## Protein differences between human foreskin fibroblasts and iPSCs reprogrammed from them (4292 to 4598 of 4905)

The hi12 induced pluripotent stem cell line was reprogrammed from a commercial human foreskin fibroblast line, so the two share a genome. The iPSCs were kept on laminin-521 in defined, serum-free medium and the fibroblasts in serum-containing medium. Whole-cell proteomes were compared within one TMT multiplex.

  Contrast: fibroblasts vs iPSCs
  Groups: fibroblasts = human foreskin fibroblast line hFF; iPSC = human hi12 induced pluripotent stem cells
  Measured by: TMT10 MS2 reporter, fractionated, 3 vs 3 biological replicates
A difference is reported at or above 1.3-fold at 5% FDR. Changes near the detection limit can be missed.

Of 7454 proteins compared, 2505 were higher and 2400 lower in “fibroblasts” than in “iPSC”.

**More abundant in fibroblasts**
  Clathrin light chain A (CLTA)  1.5×, 3/3 agree
  Golgin subfamily A member 2 (GOLGA2)  1.5×, 3/3 agree
  Pericentrin (PCNT)  1.5×, 3/3 agree
  U6 snRNA-associated Sm-like protein LSm1 (LSM1)  1.5×, 3/3 agree
  Rab3 GTPase-activating protein catalytic subunit (RAB3GAP1)  1.5×, 3/3 agree
  Coiled-coil domain-containing protein 85B (CCDC85B)  1.5×, 3/3 agree
  Epidermal growth factor receptor kinase substrate 8-like protein 2 (EPS8L2)  1.5×, 3/3 agree
  Methionine synthase reductase (MTRR)  1.5×, 3/3 agree
  Adipose-secreted signaling protein (ADISSP)  1.5×, 3/3 agree
  Transmembrane emp24 domain-containing protein 5 (TMED5)  1.5×, 3/3 agree
  Syntaxin-16 (STX16)  1.5×, 3/3 agree
  Intermediate filament family orphan 2 (IFFO2)  1.5×, 3/3 agree
  Tyrosine-protein phosphatase non-receptor type 13 (PTPN13)  1.5×, 3/3 agree
  WW domain-binding protein 2 (WBP2)  1.5×, 3/3 agree
  Glycerol-3-phosphate dehydrogenase 1-like protein (GPD1L)  1.5×, 3/3 agree
  Guanosine-3',5'-bis(diphosphate) 3'-pyrophosphohydrolase MESH1 (HDDC3)  1.5×, 3/3 agree
  Vasodilator-stimulated phosphoprotein (VASP)  1.5×, 3/3 agree
  Lamin-B2 (LMNB2)  1.5×, 3/3 agree
  WD repeat-containing protein 19 (WDR19)  1.5×, 3/3 agree
  Selenoprotein F (SELENOF)  1.5×, 3/3 agree
  LYR motif-containing protein 1 (LYRM1)  1.5×, 3/3 agree
  Deubiquitinating protein VCPIP1 (VCPIP1)  1.5×, 3/3 agree
  Centrosomal protein of 170 kDa protein B (CEP170B)  1.5×, 3/3 agree
  Neuropilin-2 (NRP2)  1.5×, 3/3 agree
  Serine/threonine-protein phosphatase 4 regulatory subunit 1 (PPP4R1)  1.5×, 3/3 agree
  Choline transporter-like protein 2 (SLC44A2)  1.5×, 3/3 agree
  Ufm1-specific protease 2 (UFSP2)  1.5×, 3/3 agree
  Ankyrin repeat and SOCS box protein 1 (ASB1)  1.5×, 3/3 agree
  WD repeat, SAM and U-box domain-containing protein 1 (WDSUB1)  1.5×, 3/3 agree
  NADPH:adrenodoxin oxidoreductase, mitochondrial (FDXR)  1.5×, 3/3 agree
  Ubiquitin domain-containing protein 2 (UBTD2)  1.5×, 3/3 agree
  Secernin-1 (SCRN1)  1.5×, 3/3 agree
  COP9 signalosome complex subunit 5 (COPS5)  1.5×, 3/3 agree
  D-glutamate cyclase, mitochondrial (DGLUCY)  1.5×, 3/3 agree
  Translation initiation factor eIF2B subunit alpha (EIF2B1)  1.5×, 3/3 agree
  Peroxisomal membrane protein PEX14 (PEX14)  1.5×, 3/3 agree
  Ras GTPase-activating protein 2 (RASA2)  1.5×, 3/3 agree
  BSD domain-containing protein 1 (BSDC1)  1.5×, 3/3 agree
  Long-chain fatty acid transport protein 4 (SLC27A4)  1.5×, 3/3 agree
  Optic atrophy 3 protein (OPA3)  1.5×, 3/3 agree
  Multiple inositol polyphosphate phosphatase 1 (MINPP1)  1.5×, 3/3 agree
  Electron transfer flavoprotein subunit beta (ETFB)  1.5×, 3/3 agree
  Chondroitin sulfate glucuronyltransferase (CHPF2)  1.5×, 3/3 agree
  Importin subunit alpha-5 (KPNA1)  1.5×, 3/3 agree
  Retinoid-inducible serine carboxypeptidase (SCPEP1)  1.5×, 3/3 agree
  Zinc finger ZZ-type and EF-hand domain-containing protein 1 (ZZEF1)  1.5×, 3/3 agree
  Protein disulfide-isomerase A6 (PDIA6)  1.5×, 3/3 agree
  Zinc finger protein 521 (ZNF521)  1.5×, 3/3 agree
  Putative PIP5K1A and PSMD4-like protein (PIPSL)  1.5×, 3/3 agree
  Heat shock 70 kDa protein 1B (HSPA1B/HSPA1A)  1.5×, 3/3 agree
  Ecotropic viral integration site 5 protein homolog (EVI5)  1.5×, 3/3 agree
  RING-box protein 2 (RNF7)  1.5×, 3/3 agree
  Prostaglandin F2 receptor negative regulator (PTGFRN)  1.5×, 3/3 agree
  Receptor expression-enhancing protein 4 (REEP4)  1.5×, 3/3 agree
  mRNA decay activator protein ZFP36L1 (ZFP36L1)  1.5×, 3/3 agree
  Tripartite motif-containing protein 59 (TRIM59)  1.5×, 3/3 agree
  SH3 domain-binding protein 5-like (SH3BP5L)  1.5×, 3/3 agree
  182 kDa tankyrase-1-binding protein (TNKS1BP1)  1.5×, 3/3 agree
  Phytanoyl-CoA dioxygenase, peroxisomal (PHYH)  1.5×, 3/3 agree
  Protein transport protein Sec24B (SEC24B)  1.5×, 3/3 agree
  Cyclin-dependent kinase 4 (CDK4)  1.5×, 3/3 agree
  Transmembrane protein 214 (TMEM214)  1.5×, 3/3 agree
  AP-1 complex subunit mu-1 (AP1M1)  1.5×, 3/3 agree
  Phosphopentomutase (PGM2)  1.5×, 3/3 agree
  WD repeat-containing protein 37 (WDR37)  1.5×, 3/3 agree
  Secretory carrier-associated membrane protein 3 (SCAMP3)  1.5×, 3/3 agree
  Protein FAM234A (FAM234A)  1.5×, 3/3 agree
  Ras-associated and pleckstrin homology domains-containing protein 1 (RAPH1)  1.5×, 3/3 agree
  Semaphorin-3A (SEMA3A)  1.5×, 3/3 agree
  Trinucleotide repeat-containing gene 6A protein (TNRC6A)  1.5×, 3/3 agree
  Oxysterol-binding protein-related protein 1 (OSBPL1A)  1.5×, 3/3 agree
  Endothelial protein C receptor (PROCR)  1.5×, 3/3 agree
  Serine/threonine-protein kinase SIK2 (SIK2)  1.5×, 3/3 agree
  Pterin-4-alpha-carbinolamine dehydratase (PCBD1)  1.5×, 3/3 agree
  Ras-related protein Rab-6A (RAB6A)  1.5×, 3/3 agree
  Trinucleotide repeat-containing gene 18 protein (TNRC18)  1.5×, 3/3 agree
  Centrosomal protein of 170 kDa (CEP170)  1.5×, 3/3 agree
  Ubiquitin conjugation factor E4 A (UBE4A)  1.5×, 3/3 agree
  Eukaryotic translation initiation factor 4 gamma 3 (EIF4G3)  1.5×, 3/3 agree
  Mitochondrial proton/calcium exchanger protein (LETM1)  1.5×, 3/3 agree
  Calcium uptake protein 1, mitochondrial (MICU1)  1.5×, 3/3 agree
  Type 1 phosphatidylinositol 4,5-bisphosphate 4-phosphatase (PIP4P1)  1.5×, 3/3 agree
  Vesicle transport protein SFT2C (SFT2D3)  1.5×, 3/3 agree
  Dolichyl-diphosphooligosaccharide--protein glycosyltransferase 48 kDa subunit (DDOST)  1.5×, 3/3 agree
  Fructosamine-3-kinase (FN3K)  1.5×, 3/3 agree
  Conserved oligomeric Golgi complex subunit 6 (COG6)  1.5×, 3/3 agree
  UPF0235 protein C15orf40 (C15orf40)  1.5×, 3/3 agree
  NADH dehydrogenase [ubiquinone] 1 alpha subcomplex subunit 9, mitochondrial (NDUFA9)  1.5×, 3/3 agree
  Acireductone dioxygenase (ADI1)  1.5×, 3/3 agree
  ATPase family AAA domain-containing protein 3A (ATAD3A)  1.5×, 3/3 agree
  Nuclear factor of activated T-cells 5 (NFAT5)  1.4×, 3/3 agree
  Ubiquitin-like modifier-activating enzyme 1 (UBA1)  1.4×, 3/3 agree
  Cytoplasmic dynein 2 heavy chain 1 (DYNC2H1)  1.4×, 3/3 agree
  Tumor necrosis factor receptor superfamily member 10B (TNFRSF10B)  1.4×, 3/3 agree
  Acyl-CoA (8-3)-desaturase (FADS1)  1.4×, 3/3 agree
  Methyl-CpG-binding protein 2 (MECP2)  1.4×, 3/3 agree
  Histone H1.10 (H1-10)  1.4×, 3/3 agree
  Steroid receptor RNA activator 1 (SRA1)  1.4×, 3/3 agree
  Glutamine--fructose-6-phosphate aminotransferase [isomerizing] 1 (GFPT1)  1.4×, 3/3 agree
  Cation-dependent mannose-6-phosphate receptor (M6PR)  1.4×, 3/3 agree
  Protein jagunal homolog 1 (JAGN1)  1.4×, 3/3 agree
  Microtubule-associated serine/threonine-protein kinase 2 (MAST2)  1.4×, 3/3 agree
  Ras-related protein Rab-10 (RAB10)  1.4×, 3/3 agree
  Succinyl-CoA:3-ketoacid coenzyme A transferase 1, mitochondrial (OXCT1)  1.4×, 3/3 agree
  Probable ATP-dependent RNA helicase DDX59 (DDX59)  1.4×, 3/3 agree
  UBX domain-containing protein 4 (UBXN4)  1.4×, 3/3 agree
  UV excision repair protein RAD23 homolog B (RAD23B)  1.4×, 3/3 agree
  F-box/SPRY domain-containing protein 1 (FBXO45)  1.4×, 3/3 agree
  Serine/threonine-protein phosphatase 2A catalytic subunit beta isoform (PPP2CB)  1.4×, 3/3 agree
  ADP-ribosylation factor-like protein 3 (ARL3)  1.4×, 3/3 agree
  ETS-related transcription factor Elf-1 (ELF1)  1.4×, 3/3 agree
  Elongation factor 1-delta (EEF1D)  1.4×, 3/3 agree
  Serine/threonine-protein kinase 24 (STK24)  1.4×, 3/3 agree
  Protein GPR107 (GPR107)  1.4×, 3/3 agree
  Interferon regulatory factor 2-binding protein 2 (IRF2BP2)  1.4×, 3/3 agree
  Vacuolar protein sorting-associated protein 37A (VPS37A)  1.4×, 3/3 agree
  Nuclear distribution protein nudE homolog 1 (NDE1)  1.4×, 3/3 agree
  Palmitoyltransferase ZDHHC20 (ZDHHC20)  1.4×, 3/3 agree
  Tyrosine-protein phosphatase non-receptor type 9 (PTPN9)  1.4×, 3/3 agree
  Myeloid differentiation primary response protein MyD88 (MYD88)  1.4×, 3/3 agree
  Acetyl-coenzyme A synthetase, cytoplasmic (ACSS2)  1.4×, 3/3 agree
  Neural cell adhesion molecule L1 (L1CAM)  1.4×, 3/3 agree
  Glyoxylate reductase/hydroxypyruvate reductase (GRHPR)  1.4×, 3/3 agree
  Vacuolar protein sorting-associated protein 4B (VPS4B)  1.4×, 3/3 agree
  Disco-interacting protein 2 homolog B (DIP2B)  1.4×, 3/3 agree
  Cohesin subunit SA-1 (STAG1)  1.4×, 3/3 agree
  Ras-related protein Rab-24 (RAB24)  1.4×, 3/3 agree
  Glutamine-dependent NAD(+) synthetase (NADSYN1)  1.4×, 3/3 agree
  AP-1 complex subunit beta-1 (AP1B1)  1.4×, 3/3 agree
  Receptor-type tyrosine-protein phosphatase S (PTPRS)  1.4×, 3/3 agree
  RAB11-binding protein RELCH (RELCH)  1.4×, 3/3 agree
  Transmembrane emp24 domain-containing protein 9 (TMED9)  1.4×, 3/3 agree
  TBC1 domain family member 13 (TBC1D13)  1.4×, 3/3 agree
  R3H domain-containing protein 2 (R3HDM2)  1.4×, 3/3 agree
  WD repeat domain phosphoinositide-interacting protein 2 (WIPI2)  1.4×, 3/3 agree
  Phosphatidylserine synthase 2 (PTDSS2)  1.4×, 3/3 agree
  Glycogen synthase kinase-3 beta (GSK3B)  1.4×, 3/3 agree
  Kazrin (KAZN)  1.4×, 3/3 agree
  Melanotransferrin (MELTF)  1.4×, 3/3 agree
  Catenin beta-1 (CTNNB1)  1.4×, 3/3 agree
  2-oxoglutarate dehydrogenase complex component E1 (OGDH)  1.4×, 3/3 agree
  RWD domain-containing protein 1 (RWDD1)  1.4×, 3/3 agree
  FAS-associated factor 2 (FAF2)  1.4×, 3/3 agree
  Vacuolar protein sorting-associated protein 41 homolog (VPS41)  1.4×, 3/3 agree
  NAC-alpha domain-containing protein 1 (NACAD)  1.4×, 3/3 agree
  KH domain-containing, RNA-binding, signal transduction-associated protein 3 (KHDRBS3)  1.4×, 3/3 agree
  Ubiquitin-like modifier-activating enzyme 6 (UBA6)  1.4×, 3/3 agree
  Collagen alpha-2(IV) chain (COL4A2)  1.4×, 3/3 agree
  Vacuolar protein-sorting-associated protein 36 (VPS36)  1.4×, 3/3 agree
  Protein PRRC1 (PRRC1)  1.4×, 3/3 agree
  Glucosamine 6-phosphate N-acetyltransferase (GNPNAT1)  1.4×, 3/3 agree
  Zinc finger FYVE domain-containing protein 9 (ZFYVE9)  1.4×, 3/3 agree
  Heterogeneous nuclear ribonucleoprotein H2 (HNRNPH2)  1.4×, 3/3 agree

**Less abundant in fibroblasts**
  Mitogen-activated protein kinase 8 (MAPK8)  1.4×, 3/3 agree
  Small ribosomal subunit protein uS5 (RPS2)  1.4×, 3/3 agree
  Sister chromatid cohesion protein PDS5 homolog B (PDS5B)  1.4×, 3/3 agree
  DnaJ homolog subfamily A member 2 (DNAJA2)  1.4×, 3/3 agree
  Ras GTPase-activating protein-binding protein 1 (G3BP1)  1.4×, 3/3 agree
  Cyclin-dependent kinase 11B (CDK11B)  1.4×, 3/3 agree
  Transformation/transcription domain-associated protein (TRRAP)  1.4×, 3/3 agree
  U6 snRNA-associated Sm-like protein LSm3 (LSM3)  1.4×, 3/3 agree
  Pre-mRNA-processing factor 40 homolog B (PRPF40B)  1.4×, 3/3 agree
  DNA mismatch repair protein Msh3 (MSH3)  1.4×, 3/3 agree
  Transcription factor Dp-1 (TFDP1)  1.4×, 3/3 agree
  eIF-2-alpha kinase GCN2 (EIF2AK4)  1.4×, 3/3 agree
  Solute carrier family 53 member 1 (XPR1)  1.4×, 3/3 agree
  ATP-dependent RNA helicase SUPV3L1, mitochondrial (SUPV3L1)  1.4×, 3/3 agree
  Transcription initiation factor TFIID subunit 10 (TAF10)  1.4×, 3/3 agree
  Surfeit locus protein 1 (SURF1)  1.4×, 3/3 agree
  Centrosomal protein of 131 kDa (CEP131)  1.4×, 3/3 agree
  RNA polymerase-associated protein RTF1 homolog (RTF1)  1.4×, 3/3 agree
  CCR4-NOT transcription complex subunit 1 (CNOT1)  1.4×, 3/3 agree
  Pleiotropic regulator 1 (PLRG1)  1.4×, 3/3 agree
  E3 ubiquitin-protein ligase RNF114 (RNF114)  1.4×, 3/3 agree
  Glutaryl-CoA dehydrogenase, mitochondrial (GCDH)  1.4×, 3/3 agree
  Enhancer of rudimentary homolog (ERH)  1.4×, 3/3 agree
  Cleavage and polyadenylation specificity factor subunit 5 (NUDT21)  1.4×, 3/3 agree
  Large ribosomal subunit protein eL13 (RPL13)  1.4×, 3/3 agree
  Serine/threonine-protein phosphatase 1 regulatory subunit 10 (PPP1R10)  1.4×, 3/3 agree
  RNA binding motif protein, X-linked-like-1 (RBMXL1)  1.4×, 3/3 agree
  Katanin p60 ATPase-containing subunit A1 (KATNA1)  1.4×, 3/3 agree
  Cytokine-like nuclear factor N-PAC (GLYR1)  1.4×, 3/3 agree
  Very low-density lipoprotein receptor (VLDLR)  1.4×, 3/3 agree
  Transcription elongation factor SPT6 (SUPT6H)  1.4×, 3/3 agree
  Exportin-7 (XPO7)  1.4×, 3/3 agree
  DNA-directed RNA polymerases I and III subunit RPAC1 (POLR1C)  1.4×, 3/3 agree
  Choline dehydrogenase, mitochondrial (CHDH)  1.4×, 3/3 agree
  Origin recognition complex subunit 1 (ORC1)  1.4×, 3/3 agree
  N-alpha-acetyltransferase 50 (NAA50)  1.4×, 3/3 agree
  E3 ubiquitin-protein ligase ARIH2 (ARIH2)  1.4×, 3/3 agree
  Leucine--tRNA ligase, cytoplasmic (LARS1)  1.4×, 3/3 agree
  ADP/ATP translocase 2 (SLC25A5)  1.4×, 3/3 agree
  Activated RNA polymerase II transcriptional coactivator p15 (SUB1)  1.4×, 3/3 agree
  Large ribosomal subunit protein mL43 (MRPL43)  1.4×, 3/3 agree
  Polymerase delta-interacting protein 3 (POLDIP3)  1.4×, 3/3 agree
  Elongation factor Ts, mitochondrial (TSFM)  1.4×, 3/3 agree
  E3 ubiquitin-protein ligase RNF113A (RNF113A)  1.4×, 3/3 agree
  Transcription factor BTF3 (BTF3)  1.4×, 3/3 agree
  Condensin complex subunit 3 (NCAPG)  1.4×, 3/3 agree
  RNA-binding protein 45 (RBM45)  1.4×, 3/3 agree
  Signal recognition particle 14 kDa protein (SRP14)  1.4×, 3/3 agree
  U3 small nucleolar RNA-associated protein 25 homolog (UTP25)  1.4×, 3/3 agree
  Mitochondrial inner membrane m-AAA protease component paraplegin (SPG7)  1.4×, 3/3 agree
  Zinc finger protein 280C (ZNF280C)  1.4×, 3/3 agree
  Cyclic AMP-responsive element-binding protein 1 (CREB1)  1.4×, 3/3 agree
  Methylenetetrahydrofolate reductase (NADPH) (MTHFR)  1.4×, 3/3 agree
  Eukaryotic translation initiation factor 4E transporter (EIF4ENIF1)  1.4×, 3/3 agree
  Endonuclease 8-like 2 (NEIL2)  1.4×, 3/3 agree
  Mitochondrial import inner membrane translocase subunit TIM50 (TIMM50)  1.4×, 3/3 agree
  Peroxisomal ATPase PEX1 (PEX1)  1.4×, 3/3 agree
  GATOR2 complex protein WDR24 (WDR24)  1.4×, 3/3 agree
  Cytohesin-2 (CYTH2)  1.4×, 3/3 agree
  Pre-mRNA-processing factor 6 (PRPF6)  1.4×, 3/3 agree
  Adenylosuccinate lyase (ADSL)  1.4×, 3/3 agree
  ATP-dependent RNA helicase DDX50 (DDX50)  1.4×, 3/3 agree
  Cilia- and flagella-associated protein 298 (CFAP298)  1.4×, 3/3 agree
  Large ribosomal subunit protein bL17m (MRPL17)  1.4×, 3/3 agree
  Acyl-protein thioesterase 1 (LYPLA1)  1.4×, 3/3 agree
  Peroxisomal multifunctional enzyme type 2 (HSD17B4)  1.4×, 3/3 agree
  ATP-dependent RNA helicase DHX30 (DHX30)  1.4×, 3/3 agree
  Ubiquitin-conjugating enzyme E2 E3 (UBE2E3/UBE2E2)  1.4×, 3/3 agree
  GATOR2 complex protein WDR59 (WDR59)  1.4×, 3/3 agree
  RNA-binding protein 14 (RBM14)  1.4×, 3/3 agree
  Signal recognition particle 9 kDa protein (SRP9)  1.4×, 3/3 agree
  Exonuclease 3'-5' domain-containing protein 2 (EXD2)  1.4×, 3/3 agree
  Small ribosomal subunit protein uS12 (RPS23)  1.4×, 3/3 agree
  Peroxisomal ATPase PEX6 (PEX6)  1.4×, 3/3 agree
  Enhancer of mRNA-decapping protein 3 (EDC3)  1.4×, 3/3 agree
  Exosome complex component RRP43 (EXOSC8)  1.4×, 3/3 agree
  Eukaryotic translation initiation factor 3 subunit H (EIF3H)  1.4×, 3/3 agree
  Serine/threonine-protein kinase Nek4 (NEK4)  1.4×, 3/3 agree
  DNA repair nuclease/redox regulator APEX1 (APEX1)  1.4×, 3/3 agree
  Small ribosomal subunit protein uS17 (RPS11)  1.4×, 3/3 agree
  Protein preY, mitochondrial (PYURF)  1.4×, 3/3 agree
  ETS-related transcription factor Elf-2 (ELF2)  1.4×, 3/3 agree
  Glucose-induced degradation protein 8 homolog (GID8)  1.4×, 3/3 agree
  Proteasomal ubiquitin receptor ADRM1 (ADRM1)  1.4×, 3/3 agree
  Lysine-specific demethylase 4A (KDM4A)  1.4×, 3/3 agree
  Myb-binding protein 1A (MYBBP1A)  1.4×, 3/3 agree
  Zinc finger protein GLI2 (GLI2)  1.4×, 3/3 agree
  Splicing factor 45 (RBM17)  1.4×, 3/3 agree
  Exosome complex component RRP46 (EXOSC5)  1.4×, 3/3 agree
  RNA-binding protein 15 (RBM15)  1.4×, 3/3 agree
  Transcription elongation factor A protein 1 (TCEA1)  1.4×, 3/3 agree
  Bcl-2-associated transcription factor 1 (BCLAF1)  1.4×, 3/3 agree
  tRNA 2'-phosphotransferase 1 (TRPT1)  1.4×, 3/3 agree
  SNW domain-containing protein 1 (SNW1)  1.4×, 3/3 agree
  Mitochondrial-processing peptidase subunit beta (PMPCB)  1.4×, 3/3 agree
  Kanadaptin (SLC4A1AP)  1.4×, 3/3 agree
  Large ribosomal subunit protein uL5 (RPL11)  1.4×, 3/3 agree
  HIRA-interacting protein 3 (HIRIP3)  1.4×, 3/3 agree
  Scaffold attachment factor B1 (SAFB)  1.4×, 3/3 agree
  RNA polymerase II elongation factor ELL (ELL)  1.4×, 3/3 agree
  Malignant fibrous histiocytoma-amplified sequence 1 (MFHAS1)  1.4×, 3/3 agree
  Glutathione S-transferase C-terminal domain-containing protein (GSTCD)  1.4×, 3/3 agree
  Integrator complex subunit 13 (INTS13)  1.4×, 3/3 agree
  Probable ATP-dependent RNA helicase DDX17 (DDX17)  1.4×, 3/3 agree
  NEDD8-activating enzyme E1 regulatory subunit (NAE1)  1.4×, 3/3 agree
  NADH dehydrogenase [ubiquinone] 1 beta subcomplex subunit 6 (NDUFB6)  1.4×, 3/3 agree
  DDB1- and CUL4-associated factor 7 (DCAF7)  1.4×, 3/3 agree
  Chromobox protein homolog 1 (CBX1)  1.4×, 3/3 agree
  Dual specificity protein phosphatase 23 (DUSP23)  1.4×, 3/3 agree
  Nuclear cap-binding protein subunit 3 (NCBP3)  1.4×, 3/3 agree
  Cytochrome c (CYCS)  1.4×, 3/3 agree
  Growth factor receptor-bound protein 2 (GRB2)  1.4×, 3/3 agree
  Colorectal mutant cancer protein (MCC)  1.4×, 3/3 agree
  Chromatin-remodeling ATPase INO80 (INO80)  1.4×, 3/3 agree
  CDGSH iron-sulfur domain-containing protein 2 (CISD2)  1.4×, 3/3 agree
  Transcription factor IIIA (GTF3A)  1.4×, 3/3 agree
  5'-nucleotidase domain-containing protein 2 (NT5DC2)  1.4×, 3/3 agree
  Golgi to ER traffic protein 4 homolog (GET4)  1.4×, 3/3 agree
  Amyloid beta precursor like protein 2 (APLP2)  1.4×, 3/3 agree
  Kinetochore protein Nuf2 (NUF2)  1.4×, 3/3 agree
  Activating molecule in BECN1-regulated autophagy protein 1 (AMBRA1)  1.4×, 3/3 agree
  DNA-directed RNA polymerase I subunit RPA43 (POLR1F)  1.4×, 3/3 agree
  Serine/threonine-protein phosphatase 2A 56 kDa regulatory subunit epsilon isoform (PPP2R5E)  1.4×, 3/3 agree
  Transforming acidic coiled-coil-containing protein 2 (TACC2)  1.4×, 3/3 agree
  Probable helicase senataxin (SETX)  1.4×, 3/3 agree
  SURP and G-patch domain-containing protein 1 (SUGP1)  1.4×, 3/3 agree
  Myeloid leukemia factor 2 (MLF2)  1.4×, 3/3 agree
  Small ribosomal subunit protein mS29 (DAP3)  1.4×, 3/3 agree
  Tetratricopeptide repeat protein 39C (TTC39C)  1.4×, 3/3 agree
  Tyrosine-protein kinase BAZ1B (BAZ1B)  1.4×, 3/3 agree
  Serine-threonine kinase receptor-associated protein (STRAP)  1.3×, 3/3 agree
  Large ribosomal subunit protein mL54 (MRPL54)  1.3×, 3/3 agree
  Dynein axonemal assembly factor 10 (DNAAF10)  1.3×, 3/3 agree
  Large ribosomal subunit protein uL2 (RPL8)  1.3×, 3/3 agree
  Gigaxonin (GAN)  1.3×, 3/3 agree
  Ubiquitin carboxyl-terminal hydrolase 39 (USP39)  1.3×, 3/3 agree
  Probable ATP-dependent RNA helicase DDX46 (DDX46)  1.3×, 3/3 agree
  U6 snRNA-associated Sm-like protein LSm7 (LSM7)  1.3×, 3/3 agree
  6-phosphofructo-2-kinase/fructose-2,6-bisphosphatase 2 (PFKFB2)  1.3×, 3/3 agree
  Integrator complex assembly factor BRAT1 (BRAT1)  1.3×, 3/3 agree
  Dihydrolipoyllysine-residue acetyltransferase component of pyruvate dehydrogenase complex, mitochondrial (DLAT)  1.3×, 3/3 agree
  NCK-interacting protein with SH3 domain (NCKIPSD)  1.3×, 3/3 agree
  Nucleotidyltransferase MB21D2 (MB21D2)  1.3×, 3/3 agree
  Xyloside xylosyltransferase 1 (XXYLT1)  1.3×, 3/3 agree
  Diphthine methyl ester synthase (DPH5)  1.3×, 3/3 agree
  Splicing factor U2AF 35 kDa subunit (U2AF1)  1.3×, 3/3 agree
  Polynucleotide 5'-hydroxyl-kinase NOL9 (NOL9)  1.3×, 3/3 agree
  Arginine and glutamate-rich protein 1 (ARGLU1)  1.3×, 3/3 agree
  Protein zwilch homolog (ZWILCH)  1.3×, 3/3 agree
  Mitochondrial import inner membrane translocase subunit Tim10 B (TIMM10B)  1.3×, 3/3 agree
  Mediator of RNA polymerase II transcription subunit 4 (MED4)  1.3×, 3/3 agree
  Large ribosomal subunit protein uL10m (MRPL10)  1.3×, 3/3 agree
  Elongator complex protein 1 (ELP1)  1.3×, 3/3 agree
  Cytospin-B (SPECC1)  1.3×, 3/3 agree